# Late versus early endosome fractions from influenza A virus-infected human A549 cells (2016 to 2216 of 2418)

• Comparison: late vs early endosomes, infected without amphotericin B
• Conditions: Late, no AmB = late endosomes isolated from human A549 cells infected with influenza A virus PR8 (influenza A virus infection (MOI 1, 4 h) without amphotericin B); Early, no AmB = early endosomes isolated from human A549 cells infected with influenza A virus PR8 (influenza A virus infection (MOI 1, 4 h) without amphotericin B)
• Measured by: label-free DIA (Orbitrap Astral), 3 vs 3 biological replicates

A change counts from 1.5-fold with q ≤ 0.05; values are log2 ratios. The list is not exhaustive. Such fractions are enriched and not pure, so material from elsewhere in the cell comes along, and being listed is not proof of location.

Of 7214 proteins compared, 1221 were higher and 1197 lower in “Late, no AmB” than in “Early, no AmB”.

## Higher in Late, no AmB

| symbol | description | log2 ratio | same direction in |
| --- | --- | --- | --- |
| MFAP3 | Microfibril-associated glycoprotein 3 | +0.7 | 3/3 |
| FHIP2B | FHF complex subunit HOOK-interacting protein 2B | +0.7 | 3/3 |
| IDH3A | Isocitrate dehydrogenase [NAD] subunit alpha, mitochondrial | +0.7 | 3/3 |
| ACO2 | Aconitate hydratase, mitochondrial | +0.7 | 3/3 |
| CASP8 | Caspase-8 | +0.7 | 3/3 |
| PFAS | Phosphoribosylformylglycinamidine synthase | +0.7 | 3/3 |
| GLUD1 | Glutamate dehydrogenase 1, mitochondrial | +0.7 | 3/3 |
| CARS2 | Probable cysteine--tRNA ligase, mitochondrial | +0.7 | 3/3 |
| A0A7S5EVT8 | IGH c1337_heavy_IGHV3-11_IGHD4-23_IGHJ4 | +0.7 | 3/3 |
| SLC35A3 | UDP-N-acetylglucosamine transporter | +0.7 | 3/3 |
| CAPNS1 | Calpain small subunit 1 | +0.7 | 3/3 |
| CTU2 | Cytoplasmic tRNA 2-thiolation protein 2 | +0.7 | 3/3 |
| TRAPPC6A | Trafficking protein particle complex subunit 6A | +0.7 | 3/3 |
| MRPL4 | Large ribosomal subunit protein uL4m | +0.7 | 3/3 |
| MICAL1 | [F-actin]-monooxygenase MICAL1 | +0.7 | 3/3 |
| NT5DC2 | 5'-nucleotidase domain-containing protein 2 | +0.7 | 3/3 |
| NUP160 | Nuclear pore complex protein Nup160 | +0.7 | 3/3 |
| MRPL37 | Large ribosomal subunit protein mL37 | +0.7 | 3/3 |
| ARFGEF1 | Brefeldin A-inhibited guanine nucleotide-exchange protein 1 | +0.7 | 3/3 |
| S100A11 | Protein S100-A11 | +0.7 | 3/3 |
| ANGEL1 | Protein angel homolog 1 | +0.7 | 3/3 |
| HMBS | Porphobilinogen deaminase | +0.7 | 3/3 |
| TTC38 | Tetratricopeptide repeat protein 38 | +0.7 | 3/3 |
| LAP3 | Cytosol aminopeptidase | +0.7 | 3/3 |
| STX10 | Syntaxin-10 | +0.7 | 3/3 |
| BECN1 | Beclin-1 | +0.7 | 3/3 |
| RABGAP1 | Rab GTPase-activating protein 1 | +0.7 | 3/3 |
| RAB24 | Ras-related protein Rab-24 | +0.7 | 3/3 |
| SPART | Spartin | +0.7 | 3/3 |
| NUP107 | Nuclear pore complex protein Nup107 | +0.7 | 3/3 |
| EIPR1 | EARP and GARP complex-interacting protein 1 | +0.7 | 3/3 |
| AARS1 | Alanine--tRNA ligase, cytoplasmic | +0.7 | 3/3 |
| PDE12 | 2',5'-phosphodiesterase 12 | +0.7 | 3/3 |
| CAPNS2 | Calpain small subunit 2 | +0.7 | 3/3 |
| BNIP3 | BCL2/adenovirus E1B 19 kDa protein-interacting protein 3 | +0.7 | 3/3 |
| DNAJA3 | DnaJ homolog subfamily A member 3, mitochondrial | +0.7 | 3/3 |
| SPR | Sepiapterin reductase | +0.7 | 3/3 |
| RAB4A | Ras-related protein Rab-4A | +0.7 | 3/3 |
| COPS6 | COP9 signalosome complex subunit 6 | +0.7 | 3/3 |
| PGM2 | Phosphopentomutase | +0.7 | 3/3 |
| DNAH9 | Dynein axonemal heavy chain 9 | +0.7 | 3/3 |
| TMEM44 | Transmembrane protein 44 | +0.7 | 3/3 |
| BCAT2 | Branched-chain-amino-acid aminotransferase, mitochondrial | +0.7 | 3/3 |
| GLMN | Glomulin | +0.7 | 3/3 |
| DNAH5 | Dynein axonemal heavy chain 5 | +0.7 | 3/3 |
| KPNB1 | Importin subunit beta-1 | +0.7 | 3/3 |
| DHRS3 | Short-chain dehydrogenase/reductase 3 | +0.7 | 3/3 |
| DUSP23 | Dual specificity protein phosphatase 23 | +0.7 | 3/3 |
| ANXA6 | Annexin A6 | +0.7 | 3/3 |
| SMARCB1 | SWI/SNF-related matrix-associated actin-dependent regulator of chromatin subfamily B member 1 | +0.7 | 3/3 |
| NAGK | N-acetyl-D-glucosamine kinase | +0.7 | 3/3 |
| LGMN | Legumain | +0.7 | 3/3 |
| ALDH5A1 | Succinate-semialdehyde dehydrogenase, mitochondrial | +0.7 | 3/3 |
| SLC25A6 | ADP/ATP translocase 3 | +0.7 | 3/3 |
| ETFB | Electron transfer flavoprotein subunit beta | +0.7 | 3/3 |
| GPN3 | GPN-loop GTPase 3 | +0.7 | 3/3 |
| EML2 | Echinoderm microtubule-associated protein-like 2 | +0.7 | 3/3 |
| ISYNA1 | Inositol-3-phosphate synthase 1 | +0.7 | 3/3 |
| ASL | Argininosuccinate lyase | +0.7 | 3/3 |
| MEF2D | Myocyte-specific enhancer factor 2D | +0.7 | 3/3 |
| ATP6AP2 | Renin receptor | +0.7 | 3/3 |
| SFXN1 | Sideroflexin-1 | +0.7 | 3/3 |
| MMP24 | Matrix metalloproteinase-24 | +0.7 | 3/3 |
| SPAG9 | C-Jun-amino-terminal kinase-interacting protein 4 | +0.7 | 3/3 |
| ANXA11 | Annexin A11 | +0.7 | 3/3 |
| OXR1 | Oxidation resistance protein 1 | +0.7 | 3/3 |
| ATG16L1 | Autophagy-related protein 16-1 | +0.7 | 3/3 |
| BBS7 | BBSome complex member BBS7 | +0.7 | 3/3 |
| MRRF | Ribosome-recycling factor, mitochondrial | +0.7 | 3/3 |
| OTUD6B | Deubiquitinase OTUD6B | +0.7 | 3/3 |
| MDH1 | Malate dehydrogenase, cytoplasmic | +0.7 | 3/3 |
| RAB31 | Ras-related protein Rab-31 | +0.7 | 3/3 |
| KCNAB2 | Voltage-gated potassium channel subunit beta-2 | +0.7 | 3/3 |
| RAB4B | Ras-related protein Rab-4B | +0.7 | 3/3 |
| NMI | N-myc-interactor | +0.7 | 3/3 |
| AP1S2 | AP-1 complex subunit sigma-2 | +0.7 | 3/3 |
| ARFGEF2 | Brefeldin A-inhibited guanine nucleotide-exchange protein 2 | +0.7 | 3/3 |
| HSPA9 | Stress-70 protein, mitochondrial | +0.7 | 3/3 |
| NMRAL1 | NmrA-like family domain-containing protein 1 | +0.7 | 3/3 |
| ME2 | NAD-dependent malic enzyme, mitochondrial | +0.7 | 3/3 |
| DEK | Protein DEK | +0.7 | 3/3 |
| CMBL | Carboxymethylenebutenolidase homolog | +0.7 | 3/3 |
| ERMP1 | Endoplasmic reticulum metallopeptidase 1 | +0.7 | 3/3 |
| AP3M1 | AP-3 complex subunit mu-1 | +0.7 | 3/3 |
| STX12 | Syntaxin-12 | +0.7 | 3/3 |
| ARHGDIA | Rho GDP-dissociation inhibitor 1 | +0.7 | 3/3 |
| DSP | Desmoplakin | +0.7 | 3/3 |
| TP53I3 | Quinone oxidoreductase PIG3 | +0.7 | 3/3 |
| ETHE1 | Persulfide dioxygenase ETHE1, mitochondrial | +0.7 | 3/3 |
| RAB29 | Ras-related protein Rab-7L1 | +0.7 | 3/3 |
| DYM | Dymeclin | +0.7 | 3/3 |
| LYPLA1 | Acyl-protein thioesterase 1 | +0.7 | 3/3 |
| ECI1 | Enoyl-CoA delta isomerase 1, mitochondrial | +0.7 | 3/3 |
| TOMM40 | Mitochondrial import receptor subunit TOM40 homolog | +0.7 | 3/3 |
| VTI1A | Vesicle transport through interaction with t-SNAREs homolog 1A | +0.7 | 3/3 |
| SMARCE1 | SWI/SNF-related matrix-associated actin-dependent regulator of chromatin subfamily E member 1 | +0.7 | 3/3 |
| HSPBP1 | Hsp70-binding protein 1 | +0.7 | 3/3 |
| CHMP1A | Charged multivesicular body protein 1a | +0.7 | 3/3 |
| AP3D1 | AP-3 complex subunit delta-1 | +0.7 | 3/3 |
| SDHA | Succinate dehydrogenase [ubiquinone] flavoprotein subunit, mitochondrial | +0.7 | 3/3 |

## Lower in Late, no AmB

| gene | name | log2 ratio | same direction in |
| --- | --- | --- | --- |
| NAV1 | Neuron navigator 1 | -0.7 | 3/3 |
| HTT | Huntingtin | -0.7 | 3/3 |
| DIABLO | Diablo IAP-binding mitochondrial protein | -0.7 | 3/3 |
| RPS24 | Small ribosomal subunit protein eS24 | -0.7 | 3/3 |
| SESTD1 | SEC14 domain and spectrin repeat-containing protein 1 | -0.7 | 3/3 |
| MCM5 | DNA replication licensing factor MCM5 | -0.7 | 3/3 |
| PTPN2 | Tyrosine-protein phosphatase non-receptor type 2 | -0.7 | 3/3 |
| LTBR | Tumor necrosis factor receptor superfamily member 3 | -0.7 | 3/3 |
| GPRIN2 | G protein-regulated inducer of neurite outgrowth 2 | -0.7 | 3/3 |
| ARAF | Serine/threonine-protein kinase A-Raf | -0.7 | 3/3 |
| PA2G4 | Proliferation-associated protein 2G4 | -0.7 | 3/3 |
| SNRNP40 | U5 small nuclear ribonucleoprotein 40 kDa protein | -0.7 | 3/3 |
| LAMC1 | Laminin subunit gamma-1 | -0.7 | 3/3 |
| NRG1 | Pro-neuregulin-1, membrane-bound isoform | -0.7 | 3/3 |
| ABHD12 | Lysophosphatidylserine lipase ABHD12 | -0.7 | 3/3 |
| HSPA12A | Heat shock 70 kDa protein 12A | -0.7 | 3/3 |
| ACOX3 | Peroxisomal acyl-coenzyme A oxidase 3 | -0.7 | 3/3 |
| EIF2AK2 | Interferon-induced, double-stranded RNA-activated protein kinase | -0.7 | 3/3 |
| DDX27 | Probable ATP-dependent RNA helicase DDX27 | -0.7 | 3/3 |
| MED1 | Mediator of RNA polymerase II transcription subunit 1 | -0.7 | 3/3 |
| PTPRF | Receptor-type tyrosine-protein phosphatase F | -0.7 | 3/3 |
| PACC1 | Proton-activated chloride channel | -0.7 | 3/3 |
| DKFZp686A04130 | Semaphorin-4B | -0.7 | 3/3 |
| CCDC47 | PAT complex subunit CCDC47 | -0.7 | 3/3 |
| RPL8 | Large ribosomal subunit protein uL2 | -0.7 | 3/3 |
| TOMM22 | Mitochondrial import receptor subunit TOM22 homolog | -0.7 | 3/3 |
| EMC3 | ER membrane protein complex subunit 3 | -0.7 | 3/3 |
| CHST11 | Carbohydrate sulfotransferase 11 | -0.7 | 3/3 |
| ESYT1 | Extended synaptotagmin-1 | -0.7 | 3/3 |
| RRBP1 | Ribosome-binding protein 1 | -0.7 | 3/3 |
| PDGFD | Platelet-derived growth factor D | -0.7 | 3/3 |
| TRAPPC2L | Trafficking protein particle complex subunit 2-like protein | -0.7 | 3/3 |
| RPL11 | Large ribosomal subunit protein uL5 | -0.7 | 3/3 |
| MYCBP2 | E3 ubiquitin-protein ligase MYCBP2 | -0.7 | 3/3 |
| LRP6 | Low-density lipoprotein receptor-related protein 6 | -0.7 | 3/3 |
| AKAP13 | A-kinase anchor protein 13 | -0.7 | 3/3 |
| RBM10 | RNA-binding protein 10 | -0.7 | 3/3 |
| CLTB | Clathrin light chain B | -0.7 | 3/3 |
| PDLIM5 | PDZ and LIM domain protein 5 | -0.7 | 3/3 |
| GLB1L2 | Beta-galactosidase-1-like protein 2 | -0.7 | 3/3 |
| PLXDC2 | Plexin domain-containing protein 2 | -0.7 | 3/3 |
| RPS12 | Small ribosomal subunit protein eS12 | -0.7 | 3/3 |
| UBE2S | Ubiquitin-conjugating enzyme E2 S | -0.7 | 3/3 |
| SCRIB | Protein scribble homolog | -0.7 | 3/3 |
| SF3A3 | Splicing factor 3A subunit 3 | -0.7 | 3/3 |
| ANKRD50 | Ankyrin repeat domain-containing protein 50 | -0.7 | 3/3 |
| BICC1 | Protein bicaudal C homolog 1 | -0.7 | 3/3 |
| ARHGAP32 | Rho GTPase-activating protein 32 | -0.7 | 3/3 |
| SPATS2L | SPATS2-like protein | -0.7 | 3/3 |
| UFL1 | E3 UFM1-protein ligase 1 | -0.7 | 3/3 |
| TMEM135 | Transmembrane protein 135 | -0.7 | 3/3 |
| HNRNPA0 | Heterogeneous nuclear ribonucleoprotein A0 | -0.7 | 3/3 |
| PRPF4 | U4/U6 small nuclear ribonucleoprotein Prp4 | -0.7 | 3/3 |
| MPDZ | Multiple PDZ domain protein | -0.6 | 3/3 |
| SRGAP1 | SLIT-ROBO Rho GTPase-activating protein 1 | -0.6 | 3/3 |
| BCAS2 | Pre-mRNA-splicing factor SPF27 | -0.6 | 3/3 |
| COCH | Cochlin | -0.6 | 3/3 |
| SEPTIN7 | Septin-7 | -0.6 | 3/3 |
| GNA12 | Guanine nucleotide-binding protein subunit alpha-12 | -0.6 | 3/3 |
| PTPRK | Receptor-type tyrosine-protein phosphatase kappa | -0.6 | 3/3 |
| RPL7 | Large ribosomal subunit protein uL30 | -0.6 | 3/3 |
| FAM89B | Leucine repeat adapter protein 25 | -0.6 | 3/3 |
| CYBA | Cytochrome b-245 light chain | -0.6 | 3/3 |
| POLDIP3 | Polymerase delta-interacting protein 3 | -0.6 | 3/3 |
| COG4 | Conserved oligomeric Golgi complex subunit 4 | -0.6 | 3/3 |
| OSBPL8 | Oxysterol-binding protein-related protein 8 | -0.6 | 3/3 |
| CACNG6 | Voltage-dependent calcium channel gamma-6 subunit | -0.6 | 3/3 |
| CWF19L1 | CWF19-like protein 1 | -0.6 | 3/3 |
| UGCG | Ceramide glucosyltransferase | -0.6 | 3/3 |
| FGD4 | FYVE, RhoGEF and PH domain-containing protein 4 | -0.6 | 3/3 |
| LRRFIP1 | Leucine-rich repeat flightless-interacting protein 1 | -0.6 | 3/3 |
| NUFIP2 | FMR1-interacting protein NUFIP2 | -0.6 | 3/3 |
| SGCE | Epsilon-sarcoglycan | -0.6 | 3/3 |
| NOC2L | Nucleolar complex protein 2 homolog | -0.6 | 3/3 |
| HDGF | Hepatoma-derived growth factor | -0.6 | 3/3 |
| SLC7A11 | Cystine/glutamate transporter | -0.6 | 3/3 |
| TRAPPC5 | Trafficking protein particle complex subunit 5 | -0.6 | 3/3 |
| MYO9B | Unconventional myosin-IXb | -0.6 | 3/3 |
| ARF4 | ADP-ribosylation factor 4 | -0.6 | 3/3 |
| RPL4 | Large ribosomal subunit protein uL4 | -0.6 | 3/3 |
| DCP1A | mRNA-decapping enzyme 1A | -0.6 | 3/3 |
| UBAC2 | Ubiquitin-associated domain-containing protein 2 | -0.6 | 3/3 |
| MAOA | Amine oxidase [flavin-containing] A | -0.6 | 3/3 |
| NOC3L | Nucleolar complex protein 3 homolog | -0.6 | 3/3 |
| TTC21B | Tetratricopeptide repeat protein 21B | -0.6 | 3/3 |
| CASK | Peripheral plasma membrane protein CASK | -0.6 | 3/3 |
| ARB2A | Cotranscriptional regulator ARB2A | -0.6 | 3/3 |
| COPB1 | Coatomer subunit beta | -0.6 | 3/3 |
| PWP2 | Periodic tryptophan protein 2 homolog | -0.6 | 3/3 |
| ITGB1BP1 | Integrin beta-1-binding protein 1 | -0.6 | 3/3 |
| CPT1A | Carnitine O-palmitoyltransferase 1, liver isoform | -0.6 | 3/3 |
| LRRC7 | Leucine-rich repeat-containing protein 7 | -0.6 | 3/3 |
| SCYL2 | SCY1-like protein 2 | -0.6 | 3/3 |
| ESAM | Endothelial cell-selective adhesion molecule | -0.6 | 3/3 |
| ANK1 | Ankyrin-1 | -0.6 | 3/3 |
| NETO2 | Neuropilin and tolloid-like protein 2 | -0.6 | 3/3 |
| AAK1 | AP2-associated protein kinase 1 | -0.6 | 3/3 |
| RPS27L | Ribosomal protein eS27-like | -0.6 | 3/3 |
| MCM3 | DNA replication licensing factor MCM3 | -0.6 | 3/3 |
| PRKCE | Protein kinase C epsilon type | -0.6 | 3/3 |
| GABRB3 | Gamma-aminobutyric acid receptor subunit beta-3 | -0.6 | 3/3 |